## DNA mismatch repair protein PMS1, putative (PF3D7_0726300), Plasmodium falciparum

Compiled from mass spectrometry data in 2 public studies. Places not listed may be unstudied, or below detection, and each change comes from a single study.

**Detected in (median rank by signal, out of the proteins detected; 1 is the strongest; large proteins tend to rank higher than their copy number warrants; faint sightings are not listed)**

- cultured cells: no. 2000 of 4100 (1 study)
- gametocytes: no. 3200 of 4700 (1 study)
- asexual blood stage (Plasmodium falciparum with Homo sapiens): no. 3700 of 5900 (1 study)

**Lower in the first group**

- Plasmodium falciparum IGP2 gametocytes in cultured human red blood cells; DPL deletion vs wild type, day 6: 2.2-fold (n=4)
- Plasmodium falciparum IGP2 gametocytes in cultured human red blood cells; DPL deletion vs wild type, day 9: 2.6-fold (n=4)
- Plasmodium falciparum IGP2 gametocytes in cultured human red blood cells; DPL deletion vs wild type, day 12: 4.4-fold (n=4)